Title: Phb2 Prohibitin in Drosophila melanogaster [A8DYI6]

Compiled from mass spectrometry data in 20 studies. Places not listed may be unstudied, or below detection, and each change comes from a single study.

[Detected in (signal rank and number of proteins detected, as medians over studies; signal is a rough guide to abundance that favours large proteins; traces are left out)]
flight muscle | #120 of 2200 (1 study)
testis | #220 of 5700 (1 study)
trachea | #85 of 700 (1 study)
head | #260 of 5300 (3 studies, 210 to 310)
whole body | #280 of 4300 (2 studies, 200 to 370)
prepupa | #430 of 6900 (1 study)
embryo | #220 of 1600 (1 study)
larva | #460 of 5100 (2 studies, 380 to 530)
midgut | #270 of 1400 (3 studies, 250 to 290)
S2 cells (Drosophila melanogaster with Cricket paralysis virus) | #100 of 150 (1 study)
S2R+ cells | #880 of 4200 (1 study)

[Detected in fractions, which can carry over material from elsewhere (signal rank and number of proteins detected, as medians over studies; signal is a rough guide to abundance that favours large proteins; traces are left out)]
Kc167 cells, nucleus | #69 of 3600 (1 study)
L2-4 cells, final pellet | #100 of 3300 (1 study)
L2-4 cells, membranes | #130 of 3900 (1 study)
S2 cells, lipid droplets | #140 of 4100 (1 study)
embryo, nucleus | #150 of 3600 (1 study)
L2-4 cells, soluble nuclear extract | #150 of 3800 (1 study)
brain, mitochondria | #170 of 2000 (1 study)
L2-4 cells, chromatin | #310 of 3400 (1 study)
L2-4 cells, cytoplasm | #510 of 3300 (1 study)

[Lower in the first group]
indirect flight muscles of adult Drosophila melanogaster; salm knockdown vs wild type: 2.3× (n=2)

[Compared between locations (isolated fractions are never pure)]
Drosophila melanogaster; jump muscle vs flight muscle: 7× lower (n=2)